# Lipids detected by positive-mode LC-MS in the canine mammary tumour cell line CMT27 (rows 1–125 of 251)

CMT27 is a canine mammary tumour cell line from a veterinary cancer cell line panel. It was grown in serum-containing RPMI medium without treatment, and lipids were extracted with methyl-tert-butyl ether for untargeted reversed-phase LC-MS. The profiling supported a study of how membrane lipid composition and polyunsaturation relate to sensitivity to ferroptosis, an iron-dependent death driven by lipid peroxidation.

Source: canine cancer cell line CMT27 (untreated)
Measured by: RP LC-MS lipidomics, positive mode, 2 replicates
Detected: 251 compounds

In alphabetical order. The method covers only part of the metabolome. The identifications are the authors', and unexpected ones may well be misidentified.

| molecule | detected in |
| --- | --- |
| CE 16:0 | 2/2 |
| CE 16:1 | 2/2 |
| CE 17:1 | 2/2 |
| CE 18:1 | 2/2 |
| CE 18:2 | 2/2 |
| CE 20:1 | 2/2 |
| CE 20:2 | 2/2 |
| CE 20:3 | 2/2 |
| CE 20:4 | 2/2 |
| CE 20:5 | 2/2 |
| CE 22:1 | 2/2 |
| CE 22:2 | 2/2 |
| CE 22:3 | 2/2 |
| CE 22:4 | 2/2 |
| CE 22:5 | 2/2 |
| CE 22:6 | 2/2 |
| CE 24:1 | 2/2 |
| CE 24:4 | 2/2 |
| CE 24:6 | 2/2 |
| CE 26:2 | 2/2 |
| CE 26:3 | 2/2 |
| CE 26:5 | 2/2 |
| CE 26:6 | 2/2 |
| Cer 18:0;O2/16:0 | 2/2 |
| Cer 18:0;O2/22:0 | 1/2 |
| Cer 18:0;O2/24:0 | 2/2 |
| Cer 18:0;O2/24:0;O2 (tentative) | 1/2 |
| Cer 18:0;O2/24:1 | 2/2 |
| Cer 18:0;O2/25:0;O2 (tentative) | 1/2 |
| Cer 18:0;O2/26:0 | 1/2 |
| Cer 18:0;O3/24:0;O | 1/2 |
| Cer 18:0;O3/26:0;O | 1/2 |
| Cer 18:1;O/24:0 | 2/2 |
| Cer 18:1;O/26:1 (tentative) | 1/2 |
| Cer 18:1;O2/14:0 | 2/2 |
| Cer 18:1;O2/15:0 | 1/2 |
| Cer 18:1;O2/16:0 | 2/2 |
| Cer 18:1;O2/18:0 | 2/2 |
| Cer 18:1;O2/20:0 | 2/2 |
| Cer 18:1;O2/22:0 | 2/2 |
| Cer 18:1;O2/22:1 | 2/2 |
| Cer 18:1;O2/23:0 | 2/2 |
| Cer 18:1;O2/24:0 | 2/2 |
| Cer 18:1;O2/24:1 | 2/2 |
| Cer 18:1;O2/26:0 | 2/2 |
| Cer 18:1;O2/26:1 | 2/2 |
| Cer 18:2;O2/16:0 | 2/2 |
| Cer 18:2;O2/22:0 | 2/2 |
| Cer 18:2;O2/23:0 | 2/2 |
| Cer 18:2;O2/24:0 | 2/2 |
| Cer 18:2;O2/26:0 | 2/2 |
| Cer 19:1;O2/24:0 | 2/2 |
| Cer 20:0;O2/24:0;O2 (tentative) | 1/2 |
| Cer 20:0;O2/26:0;O2 (tentative) | 1/2 |
| Coenzyme Q10 | 2/2 |
| DG 14:0_16:0 | 2/2 |
| DG 14:0_16:1 | 2/2 |
| DG 15:0_15:0 | 2/2 |
| DG 16:0_16:0 | 2/2 |
| DG 16:0_16:1 | 2/2 |
| DG 16:0_17:1 | 2/2 |
| DG 16:0_18:0 | 2/2 |
| DG 16:0_18:1 | 2/2 |
| DG 16:0_20:3 | 2/2 |
| DG 16:0_20:4 | 2/2 |
| DG 16:0_22:0 | 2/2 |
| DG 16:0_22:1 | 2/2 |
| DG 16:0_24:0 | 2/2 |
| DG 16:0_24:1 | 2/2 |
| DG 16:1_16:1 | 2/2 |
| DG 16:1_18:1 | 2/2 |
| DG 16:1_21:0 | 2/2 |
| DG 16:1_24:0 | 2/2 |
| DG 17:2_18:0 | 2/2 |
| DG 18:0_18:0 | 2/2 |
| DG 18:0_18:1 | 2/2 |
| DG 18:0_20:2 | 2/2 |
| DG 18:0_20:4 | 2/2 |
| DG 18:0_22:3 (tentative) | 2/2 |
| DG 18:0_22:4 | 2/2 |
| DG 18:0_22:5 | 2/2 |
| DG 18:1_18:1 | 2/2 |
| DG 18:1_18:2 | 2/2 |
| DG 18:1_19:1 | 2/2 |
| DG 18:1_20:2 | 2/2 |
| DG 18:1_20:4 | 2/2 |
| DG 18:1_22:1 | 2/2 |
| DG 18:1_22:2 | 2/2 |
| DG 18:1_22:3 (tentative) | 2/2 |
| DG 18:1_22:4 | 2/2 |
| DG 18:1_22:5 | 2/2 |
| DG 18:1_22:6 | 2/2 |
| DG 18:1_24:0 | 2/2 |
| DG 18:1_24:1 | 2/2 |
| DG 18:1_24:4 | 2/2 |
| Hex2Cer 18:1;O2/16:0 | 2/2 |
| Hex2Cer 18:1;O2/24:0 | 2/2 |
| Hex2Cer 18:1;O2/24:1 | 2/2 |
| Hex3Cer 18:1;O2/24:0 | 2/2 |
| Hex3Cer 18:1;O2/24:1 | 2/2 |
| HexCer 18:1;O2/16:0 | 2/2 |
| HexCer 18:1;O2/16:0;O | 2/2 |
| HexCer 18:1;O2/22:0 | 2/2 |
| HexCer 18:1;O2/23:0 | 1/2 |
| HexCer 18:1;O2/24:0 | 2/2 |
| HexCer 18:1;O2/24:0;O | 2/2 |
| HexCer 18:1;O2/26:0 | 2/2 |
| HexCer 18:1;O2/26:1 | 2/2 |
| HexCer 18:2;O2/16:0 | 2/2 |
| HexCer 18:2;O2/23:0 | 1/2 |
| SM 32:1;O2 | 2/2 |
| SM 33:1;O2 | 2/2 |
| SM 34:0;O2 | 2/2 |
| SM 34:1;O2 | 2/2 |
| SM 34:1;O3 | 2/2 |
| SM 34:2;O2 | 2/2 |
| SM 35:1;O2 | 2/2 |
| SM 36:0;O2 | 2/2 |
| SM 36:1;O2 | 2/2 |
| SM 36:2;O2 | 2/2 |
| SM 38:0;O2 | 2/2 |
| SM 38:1;O2 | 2/2 |
| SM 38:2;O2 | 2/2 |
| SM 40:0;O2 | 2/2 |
| SM 40:1;O2 | 2/2 |

This positive-ion list covers neutral lipids and sphingolipids: cholesteryl esters, ceramides, hexosylceramides, sphingomyelins, diacylglycerols and a large set of triacylglycerols, including many carrying polyunsaturated chains such as 20:4, 22:5 and 22:6. Glycerophospholipids such as PC and PE were read in negative mode and are not part of this list. Some lipid may come from the fetal bovine serum in the culture medium.